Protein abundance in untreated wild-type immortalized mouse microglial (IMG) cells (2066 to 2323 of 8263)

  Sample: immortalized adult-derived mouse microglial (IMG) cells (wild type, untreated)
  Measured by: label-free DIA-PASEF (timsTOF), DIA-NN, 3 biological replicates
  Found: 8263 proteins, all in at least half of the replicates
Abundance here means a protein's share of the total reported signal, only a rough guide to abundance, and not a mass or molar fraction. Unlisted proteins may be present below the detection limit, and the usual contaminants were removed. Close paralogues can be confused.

| Rank | Symbol | Description | Amount (ppm) | Found in |
| --- | --- | --- | --- | --- |
| 2066 | Pum1 | Pumilio homolog 1 | 94 | 3/3 |
| 2067 | Ercc6l | DNA excision repair protein ERCC-6-like | 94 | 3/3 |
| 2068 | Atp4a | Potassium-transporting ATPase alpha chain 1 | 94 | 3/3 |
| 2069 | Sirpa | Tyrosine-protein phosphatase non-receptor type substrate 1 | 93 | 3/3 |
| 2070 | Dpm1 | Dolichol-phosphate mannosyltransferase subunit 1 | 93 | 3/3 |
| 2071 | Nup62 | Nuclear pore glycoprotein p62 | 93 | 3/3 |
| 2072 | Bysl | Bystin | 93 | 3/3 |
| 2073 | Creld2 | Protein disulfide isomerase Creld2 | 93 | 3/3 |
| 2074 | Prim2 | DNA primase large subunit | 93 | 3/3 |
| 2075 | Apip | Methylthioribulose-1-phosphate dehydratase | 93 | 3/3 |
| 2076 | Arih1 | E3 ubiquitin-protein ligase ARIH1 | 93 | 3/3 |
| 2077 | Gm49368 | Integrin alpha-M | 93 | 3/3 |
| 2078 | Capn1 | Calpain-1 catalytic subunit | 93 | 3/3 |
| 2079 | Cdk4 | Cyclin-dependent kinase 4 | 93 | 3/3 |
| 2080 | Eif2b2 | Translation initiation factor eIF2B subunit beta | 93 | 3/3 |
| 2081 | Ivd | Isovaleryl-CoA dehydrogenase, mitochondrial | 92 | 3/3 |
| 2082 | Nt5dc2 | 5'-nucleotidase domain-containing 2 | 92 | 3/3 |
| 2083 | Erlin1 | Erlin-1 | 92 | 3/3 |
| 2084 | Rnf213 | E3 ubiquitin-protein ligase RNF213 | 92 | 3/3 |
| 2085 | Znf638 | Zinc finger protein 638 | 92 | 3/3 |
| 2086 | Jup | Junction plakoglobin | 92 | 3/3 |
| 2087 | Nup35 | Nucleoporin NUP35 | 92 | 3/3 |
| 2088 | Ppt1 | Palmitoyl-protein thioesterase 1 | 92 | 3/3 |
| 2089 | Kif21b | Kinesin-like protein KIF21B | 92 | 3/3 |
| 2090 | Stx7 | Syntaxin-7 | 92 | 3/3 |
| 2091 | Thyn1 | Thymocyte nuclear protein 1 | 92 | 3/3 |
| 2092 | Fxyd5 | FXYD domain-containing ion transport regulator 5 | 92 | 3/3 |
| 2093 | Znf326 | DBIRD complex subunit ZNF326 | 92 | 3/3 |
| 2094 | Rad18 | E3 ubiquitin-protein ligase RAD18 | 92 | 3/3 |
| 2095 | Tns3 | Tensin-3 | 92 | 3/3 |
| 2096 | Arrb1 | Beta-arrestin-1 | 91 | 3/3 |
| 2097 | Ctdnep1 | CTD nuclear envelope phosphatase 1 | 91 | 3/3 |
| 2098 | Rars2 | Probable arginine--tRNA ligase, mitochondrial | 91 | 3/3 |
| 2099 | Mapk9 | Mitogen-activated protein kinase 9 | 91 | 3/3 |
| 2100 | Cstf1 | Cleavage stimulation factor subunit 1 | 91 | 3/3 |
| 2101 | Gdf3 | Growth/differentiation factor 3 | 91 | 3/3 |
| 2102 | Fkbp5 | Peptidyl-prolyl cis-trans isomerase FKBP5 | 91 | 3/3 |
| 2103 | Polr1e | DNA-directed RNA polymerase I subunit RPA49 | 91 | 3/3 |
| 2104 | Ppp4r3a | Serine/threonine-protein phosphatase 4 regulatory subunit 3A | 91 | 3/3 |
| 2105 | Eno3 | Beta-enolase | 91 | 3/3 |
| 2106 | Mrps9 | Small ribosomal subunit protein uS9m | 91 | 3/3 |
| 2107 | Rbbp5 | Retinoblastoma-binding protein 5 | 91 | 3/3 |
| 2108 | Cog5 | Conserved oligomeric Golgi complex subunit 5 | 91 | 3/3 |
| 2109 | Aqr | RNA helicase aquarius | 91 | 3/3 |
| 2110 | Epb41 | Protein 4.1 | 90 | 3/3 |
| 2111 | Zc3h6 | Zinc finger CCCH domain-containing protein 6 | 90 | 2/3 |
| 2112 | Nup43 | Nucleoporin Nup43 | 90 | 3/3 |
| 2113 | Vamp7 | Vesicle-associated membrane protein 7 | 90 | 3/3 |
| 2114 | Msto1 | Protein misato homolog 1 | 90 | 3/3 |
| 2115 | Rpp40 | Ribonuclease P protein subunit p40 | 90 | 3/3 |
| 2116 | Ppp1r11 | E3 ubiquitin-protein ligase PPP1R11 | 90 | 3/3 |
| 2117 | Pin4 | Peptidyl-prolyl cis-trans isomerase NIMA-interacting 4 | 90 | 3/3 |
| 2118 | Cmtm7 | CKLF-like MARVEL transmembrane domain-containing protein 7 | 90 | 3/3 |
| 2119 | Uba5 | Ubiquitin-like modifier-activating enzyme 5 | 90 | 3/3 |
| 2120 | Pus1 | Pseudouridylate synthase 1 homolog | 90 | 3/3 |
| 2121 | Ndrg3 | Protein NDRG3 | 90 | 3/3 |
| 2122 | Sf3b5 | Splicing factor 3B subunit 5 | 90 | 3/3 |
| 2123 | Golgb1 | Golgi autoantigen, golgin subfamily b, macrogolgin 1 | 90 | 3/3 |
| 2124 | Afg2a | ATPase family gene 2 protein homolog A | 90 | 3/3 |
| 2125 | Dbt | Lipoamide acyltransferase component of branched-chain alpha-keto acid dehydrogenase complex, mitochondrial | 90 | 3/3 |
| 2126 | Rrp9 | U3 small nucleolar RNA-interacting protein 2 | 90 | 3/3 |
| 2127 | Cul5 | Cullin-5 | 90 | 3/3 |
| 2128 | Gpr137b | Integral membrane protein GPR137B | 90 | 3/3 |
| 2129 | Atxn3 | Ataxin-3 | 90 | 3/3 |
| 2130 | Gak | Cyclin-G-associated kinase | 90 | 3/3 |
| 2131 | Pola2 | DNA polymerase alpha subunit B | 90 | 3/3 |
| 2132 | Nedd4 | E3 ubiquitin-protein ligase NEDD4 | 90 | 3/3 |
| 2133 | Mavs | Mitochondrial antiviral-signaling protein | 90 | 3/3 |
| 2134 | Ctnnbl1 | Beta-catenin-like protein 1 | 89 | 3/3 |
| 2135 | Rbm19 | Probable RNA-binding protein 19 | 89 | 3/3 |
| 2136 | Paf1 | RNA polymerase II-associated factor 1 homolog | 89 | 3/3 |
| 2137 | Lsm8 | U6 snRNA-associated Sm-like protein LSm8 | 89 | 3/3 |
| 2138 | Polr1a | DNA-directed RNA polymerase I subunit RPA1 | 89 | 3/3 |
| 2139 | Nadk | NAD kinase | 89 | 3/3 |
| 2140 | Syngr2 | Synaptogyrin-2 | 89 | 3/3 |
| 2141 | Tsr2 | Pre-rRNA-processing protein TSR2 homolog | 89 | 3/3 |
| 2142 | Ncoa5 | Nuclear receptor coactivator 5 | 89 | 3/3 |
| 2143 | Tmem167a | Protein kish-A | 89 | 3/3 |
| 2144 | Ap3s1 | AP-3 complex subunit sigma-1 | 89 | 3/3 |
| 2145 | Abi1 | Abl interactor 1 | 89 | 3/3 |
| 2146 | Mpi | Mannose-6-phosphate isomerase | 89 | 3/3 |
| 2147 | Apmap | Adipocyte plasma membrane-associated protein | 89 | 3/3 |
| 2148 | Fam3c | Protein FAM3C | 89 | 3/3 |
| 2149 | Polr2a | DNA-directed RNA polymerase II subunit RPB1 | 89 | 3/3 |
| 2150 | Ppie | Peptidyl-prolyl cis-trans isomerase E | 88 | 3/3 |
| 2151 | Kif20a | Kinesin-like protein KIF20A | 88 | 3/3 |
| 2152 | Tlr13 | Toll-like receptor 13 | 88 | 3/3 |
| 2153 | Sdad1 | Protein SDA1 homolog | 88 | 3/3 |
| 2154 | Ezr | Ezrin | 88 | 3/3 |
| 2155 | Cyb5r1 | NADH-cytochrome b5 reductase 1 | 88 | 3/3 |
| 2156 | Gnl1 | Guanine nucleotide-binding protein-like 1 | 88 | 3/3 |
| 2157 | Usp9x | Ubiquitin carboxyl-terminal hydrolase 9X | 88 | 3/3 |
| 2158 | Sec11c | Signal peptidase complex catalytic subunit SEC11C | 88 | 3/3 |
| 2159 | Acot2 | Acyl-coenzyme A thioesterase 2, mitochondrial | 88 | 3/3 |
| 2160 | Stat3 | Signal transducer and activator of transcription 3 | 88 | 3/3 |
| 2161 | Nup107 | Nuclear pore complex protein Nup107 | 88 | 3/3 |
| 2162 | Pus10 | tRNA pseudouridine synthase Pus10 | 88 | 3/3 |
| 2163 | Ndufs6 | NADH dehydrogenase [ubiquinone] iron-sulfur protein 6, mitochondrial | 88 | 3/3 |
| 2164 | Rsu1 | Ras suppressor protein 1 | 88 | 3/3 |
| 2165 | Tex10 | Testis-expressed protein 10 | 88 | 3/3 |
| 2166 | Nrbp1 | Nuclear receptor-binding protein | 88 | 3/3 |
| 2167 | Git1 | ARF GTPase-activating protein GIT1 | 88 | 3/3 |
| 2168 | Dctn4 | Dynactin subunit 4 | 88 | 3/3 |
| 2169 | Noc4l | Nucleolar complex protein 4 homolog | 88 | 3/3 |
| 2170 | Ank2 | Ankyrin-2 | 88 | 3/3 |
| 2171 | Ncstn | Nicastrin | 87 | 3/3 |
| 2172 | Snrpc | U1 small nuclear ribonucleoprotein C | 87 | 3/3 |
| 2173 | Ppp1r9b | Neurabin-2 | 87 | 3/3 |
| 2174 | Pigs | GPI-anchor transamidase component PIGS | 87 | 3/3 |
| 2175 | Ripk1 | Receptor-interacting serine/threonine-protein kinase 1 | 87 | 3/3 |
| 2176 | Msra | Mitochondrial peptide methionine sulfoxide reductase | 87 | 3/3 |
| 2177 | Numa1 | Nuclear mitotic apparatus protein 1 | 87 | 3/3 |
| 2178 | Slc37a2 | Glucose-6-phosphate exchanger SLC37A2 | 87 | 3/3 |
| 2179 | Dars2 | Aspartate--tRNA ligase, mitochondrial | 87 | 3/3 |
| 2180 | Dhx38 | RNA helicase | 87 | 3/3 |
| 2181 | Pwp1 | Periodic tryptophan protein 1 homolog | 87 | 3/3 |
| 2182 | Gnl2 | Nucleolar GTP-binding protein 2 | 87 | 3/3 |
| 2183 | Vps16 | Vacuolar protein sorting-associated protein 16 homolog | 87 | 3/3 |
| 2184 | Nufip2 | FMR1-interacting protein NUFIP2 | 87 | 3/3 |
| 2185 | Acot13 | Acyl-coenzyme A thioesterase 13 | 87 | 3/3 |
| 2186 | Nudcd1 | NudC domain-containing protein 1 | 87 | 3/3 |
| 2187 | Pccb | Propionyl-CoA carboxylase beta chain, mitochondrial | 87 | 3/3 |
| 2188 | Mfsd10 | Major facilitator superfamily domain-containing protein 10 | 87 | 3/3 |
| 2189 | Xrcc6 | X-ray repair cross-complementing protein 6 | 86 | 3/3 |
| 2190 | Mindy1 | Ubiquitin carboxyl-terminal hydrolase MINDY-1 | 86 | 3/3 |
| 2191 | Dnajc9 | DnaJ homolog subfamily C member 9 | 86 | 3/3 |
| 2192 | Rfc1 | Replication factor C subunit 1 | 86 | 3/3 |
| 2193 | Coro7 | Coronin-7 | 86 | 3/3 |
| 2194 | Tmem214 | Transmembrane protein 214 | 86 | 3/3 |
| 2195 | Usp4 | Ubiquitin carboxyl-terminal hydrolase 4 | 86 | 3/3 |
| 2196 | Zcchc8 | Zinc finger CCHC domain-containing protein 8 | 86 | 3/3 |
| 2197 | Plxnb2 | Plexin-B2 | 86 | 3/3 |
| 2198 | Slc35b2 | Adenosine 3'-phospho 5'-phosphosulfate transporter 1 | 86 | 3/3 |
| 2199 | Seh1l | Nucleoporin SEH1 | 86 | 3/3 |
| 2200 | Strbp | Spermatid perinuclear RNA-binding protein | 86 | 3/3 |
| 2201 | Ptk2b | Protein-tyrosine kinase 2-beta | 86 | 3/3 |
| 2202 | Fcer1g | High affinity immunoglobulin epsilon receptor subunit gamma | 86 | 3/3 |
| 2203 | Taf15 | TAF15 RNA polymerase II, TATA box binding protein (TBP)-associated factor | 86 | 3/3 |
| 2204 | Birc6 | Dual E2 ubiquitin-conjugating enzyme/E3 ubiquitin-protein ligase BIRC6 | 86 | 3/3 |
| 2205 | Cul2 | Cullin-2 | 86 | 3/3 |
| 2206 | Txlna | Alpha-taxilin | 86 | 3/3 |
| 2207 | Htatip2 | Protein HTATIP2 | 86 | 3/3 |
| 2208 | Mapre2 | Microtubule-associated protein RP/EB family member 2 | 85 | 3/3 |
| 2209 | Dnajb4 | DnaJ homolog subfamily B member 4 | 85 | 3/3 |
| 2210 | Mrps33 | Small ribosomal subunit protein mS33 | 85 | 3/3 |
| 2211 | Rrm2 | Ribonucleoside-diphosphate reductase subunit M2 | 85 | 3/3 |
| 2212 | Znf593 | Zinc finger protein 593 | 85 | 3/3 |
| 2213 | Usp39 | Ubiquitin carboxyl-terminal hydrolase 39 | 85 | 3/3 |
| 2214 | Ddt | D-dopachrome decarboxylase | 85 | 3/3 |
| 2215 | Papss1 | Bifunctional 3'-phosphoadenosine 5'-phosphosulfate synthase 1 | 85 | 3/3 |
| 2216 | Mtatp8 | ATP synthase F(0) complex subunit 8 | 85 | 3/3 |
| 2217 | Nrp2 | Neuropilin-2 | 85 | 3/3 |
| 2218 | Slc29a1 | Equilibrative nucleoside transporter 1 | 85 | 3/3 |
| 2219 | Gal3st4 | Galactose-3-O-sulfotransferase 4 | 85 | 3/3 |
| 2220 | Pafah2 | Platelet-activating factor acetylhydrolase 2, cytoplasmic | 85 | 3/3 |
| 2221 | Smarcc2 | SWI/SNF complex subunit SMARCC2 | 85 | 3/3 |
| 2222 | Washc2 | WASH complex subunit 2 | 85 | 3/3 |
| 2223 | Mrpl58 | Large ribosomal subunit protein mL62 | 85 | 3/3 |
| 2224 | Sel1l | Protein sel-1 homolog 1 | 85 | 3/3 |
| 2225 | Grsf1 | G-rich sequence factor 1 | 85 | 3/3 |
| 2226 | Hip1 | Huntingtin-interacting protein 1 | 85 | 3/3 |
| 2227 | Exosc1 | Exosome complex component CSL4 | 84 | 3/3 |
| 2228 | Larp7 | La-related protein 7 | 84 | 3/3 |
| 2229 | Znrd2 | Protein ZNRD2 | 84 | 3/3 |
| 2230 | Ppp4r2 | Serine/threonine-protein phosphatase 4 regulatory subunit 2 | 84 | 3/3 |
| 2231 | Tdp1 | Tyrosyl-DNA phosphodiesterase 1 | 84 | 3/3 |
| 2232 | Strada | STE20-related kinase adapter protein alpha | 84 | 3/3 |
| 2233 | Ccdc25 | Coiled-coil domain-containing protein 25 | 84 | 3/3 |
| 2234 | Riox1 | Ribosomal oxygenase 1 | 84 | 3/3 |
| 2235 | Pdf | Peptide deformylase, mitochondrial | 84 | 3/3 |
| 2236 | Ptgr2 | Prostaglandin reductase 2 | 84 | 3/3 |
| 2237 | Nme4 | Nucleoside diphosphate kinase, mitochondrial | 84 | 3/3 |
| 2238 | Thoc2 | THO complex subunit 2 | 84 | 3/3 |
| 2239 | Comtd1 | Catechol O-methyltransferase domain-containing protein 1 | 84 | 3/3 |
| 2240 | Smarce1 | SWI/SNF-related matrix-associated actin-dependent regulator of chromatin subfamily E member 1 | 84 | 3/3 |
| 2241 | Trmt5 | tRNA (guanine(37)-N(1))-methyltransferase | 84 | 3/3 |
| 2242 | Supt6h | Transcription elongation factor SPT6 | 84 | 3/3 |
| 2243 | Atp6v1g1 | V-type proton ATPase subunit G 1 | 84 | 3/3 |
| 2244 | Stag1 | Cohesin subunit SA-1 | 84 | 3/3 |
| 2245 | Arfgef3 | Brefeldin A-inhibited guanine nucleotide-exchange protein 3 | 84 | 3/3 |
| 2246 | Mettl16 | RNA N(6)-adenosine-methyltransferase METTL16 | 84 | 3/3 |
| 2247 | Mrps2 | Small ribosomal subunit protein uS2m | 84 | 3/3 |
| 2248 | Casp8 | Caspase-8 | 84 | 3/3 |
| 2249 | Gapvd1 | GTPase-activating protein and VPS9 domain-containing protein 1 | 83 | 3/3 |
| 2250 | Tbc1d10a | TBC1 domain family member 10A | 83 | 3/3 |
| 2251 | Ttk | Dual specificity protein kinase TTK | 83 | 3/3 |
| 2252 | Dcaf8 | DDB1- and CUL4-associated factor 8 | 83 | 3/3 |
| 2253 | Cpt2 | Carnitine O-palmitoyltransferase 2, mitochondrial | 83 | 3/3 |
| 2254 | Faf2 | FAS-associated factor 2 | 83 | 3/3 |
| 2255 | Ctsk | Cathepsin K | 83 | 3/3 |
| 2256 | Lamtor3 | Ragulator complex protein LAMTOR3 | 83 | 3/3 |
| 2257 | Lss | Lanosterol synthase | 83 | 3/3 |
| 2258 | Dhrs1 | Dehydrogenase/reductase SDR family member 1 | 83 | 3/3 |
| 2259 | Letm1 | Mitochondrial proton/calcium exchanger protein | 83 | 3/3 |
| 2260 | Taf1c | TATA box-binding protein-associated factor RNA polymerase I subunit C | 83 | 3/3 |
| 2261 | Rab5b | Ras-related protein Rab-5B | 83 | 3/3 |
| 2262 | Hgs | Hepatocyte growth factor-regulated tyrosine kinase substrate | 83 | 3/3 |
| 2263 | Knop1 | Lysine-rich nucleolar protein 1 | 83 | 3/3 |
| 2264 | Nol9 | Polynucleotide 5'-hydroxyl-kinase NOL9 | 83 | 3/3 |
| 2265 | Fam91a1 | Protein FAM91A1 | 83 | 3/3 |
| 2266 | Eml4 | Echinoderm microtubule-associated protein-like 4 | 83 | 3/3 |
| 2267 | Sh3gl1 | Endophilin-A2 | 83 | 3/3 |
| 2268 | Ube2e2 | Ubiquitin-conjugating enzyme E2 E2 | 83 | 3/3 |
| 2269 | Acot9 | Acyl-coenzyme A thioesterase 9, mitochondrial | 83 | 3/3 |
| 2270 | Nvl | Nuclear valosin-containing protein-like | 83 | 3/3 |
| 2271 | Gaa | Lysosomal alpha-glucosidase | 83 | 3/3 |
| 2272 | Kyat3 | Kynurenine--oxoglutarate transaminase 3 | 83 | 3/3 |
| 2273 | Qtrt1 | Queuine tRNA-ribosyltransferase catalytic subunit 1 | 83 | 3/3 |
| 2274 | Mvd | Diphosphomevalonate decarboxylase | 82 | 3/3 |
| 2275 | Abca7 | ATP-binding cassette sub-family A member 7 | 82 | 3/3 |
| 2276 | Sympk | Symplekin | 82 | 3/3 |
| 2277 | Dhx36 | ATP-dependent DNA/RNA helicase DHX36 | 82 | 3/3 |
| 2278 | Slc2a1 | Solute carrier family 2, facilitated glucose transporter member 1 | 82 | 3/3 |
| 2279 | Mrpl41 | Large ribosomal subunit protein mL41 | 82 | 3/3 |
| 2280 | Flvcr1 | Choline/ethanolamine transporter FLVCR1 | 82 | 3/3 |
| 2281 | Elovl1 | Very long chain fatty acid elongase 1 | 82 | 3/3 |
| 2282 | Med6 | Mediator of RNA polymerase II transcription subunit 6 | 82 | 3/3 |
| 2283 | Evi2b | Protein EVI2B | 82 | 3/3 |
| 2284 | Edf1 | Endothelial differentiation-related factor 1 | 82 | 3/3 |
| 2285 | Iws1 | Protein IWS1 homolog | 82 | 3/3 |
| 2286 | Mrps17 | Small ribosomal subunit protein uS17m | 82 | 3/3 |
| 2287 | Ppp1r18 | Phostensin | 82 | 3/3 |
| 2288 | Raver1 | Ribonucleoprotein PTB-binding 1 | 82 | 3/3 |
| 2289 | Synj2bp | Synaptojanin-2-binding protein | 82 | 3/3 |
| 2290 | Cr1l | Complement component receptor 1-like protein | 81 | 3/3 |
| 2291 | Rpia | Ribose-5-phosphate isomerase | 81 | 3/3 |
| 2292 | Ddx20 | Probable ATP-dependent RNA helicase DDX20 | 81 | 3/3 |
| 2293 | Gabpa | GA-binding protein alpha chain | 81 | 3/3 |
| 2294 | Dhx16 | RNA helicase | 81 | 3/3 |
| 2295 | Incenp | Inner centromere protein | 81 | 3/3 |
| 2296 | Naxd | ATP-dependent (S)-NAD(P)H-hydrate dehydratase | 81 | 3/3 |
| 2297 | Cdc123 | Translation initiation factor eIF2 assembly protein | 81 | 3/3 |
| 2298 | Nup85 | Nuclear pore complex protein Nup85 | 81 | 3/3 |
| 2299 | Maob | Amine oxidase [flavin-containing] B | 81 | 3/3 |
| 2300 | Usp19 | Ubiquitin carboxyl-terminal hydrolase 19 | 81 | 3/3 |
| 2301 | Gda | Guanine deaminase | 81 | 3/3 |
| 2302 | Wdr26 | WD repeat-containing protein 26 | 81 | 3/3 |
| 2303 | Naa40 | N-alpha-acetyltransferase 40 | 81 | 3/3 |
| 2304 | Tbl2 | Transducin beta-like protein 2 | 81 | 3/3 |
| 2305 | Aldh3b1 | Aldehyde dehydrogenase family 3 member B1 | 80 | 3/3 |
| 2306 | Nif3l1 | NIF3-like protein 1 | 80 | 3/3 |
| 2307 | Flcn | Folliculin | 80 | 3/3 |
| 2308 | Yars2 | Tyrosine--tRNA ligase, mitochondrial | 80 | 3/3 |
| 2309 | Mtx1 | Metaxin-1 | 80 | 3/3 |
| 2310 | Tmem106a | Transmembrane protein 106A | 80 | 3/3 |
| 2311 | Lamtor2 | Ragulator complex protein LAMTOR2 | 80 | 3/3 |
| 2312 | N4bp2l2 | NEDD4-binding protein 2-like 2 | 80 | 3/3 |
| 2313 | Ndufv2 | NADH dehydrogenase [ubiquinone] flavoprotein 2, mitochondrial | 80 | 3/3 |
| 2314 | Wdr4 | tRNA (guanine-N(7)-)-methyltransferase non-catalytic subunit WDR4 | 80 | 3/3 |
| 2315 | Exosc10 | Exosome complex component 10 | 80 | 3/3 |
| 2316 | Zpr1 | Zinc finger protein ZPR1 | 80 | 3/3 |
| 2317 | Dock8 | Dedicator of cytokinesis protein 8 | 80 | 3/3 |
| 2318 | Tbk1 | Serine/threonine-protein kinase TBK1 | 80 | 3/3 |
| 2319 | Zc3hav1 | Zinc finger CCCH-type antiviral protein 1 | 80 | 3/3 |
| 2320 | Srek1 | Splicing regulatory glutamine/lysine-rich protein 1 | 80 | 3/3 |
| 2321 | Ly9 | T-lymphocyte surface antigen Ly-9 | 80 | 3/3 |
| 2322 | Ormdl1 | ORM1-like protein 1 | 80 | 3/3 |
| 2323 | Snx27 | Sorting nexin-27 | 80 | 3/3 |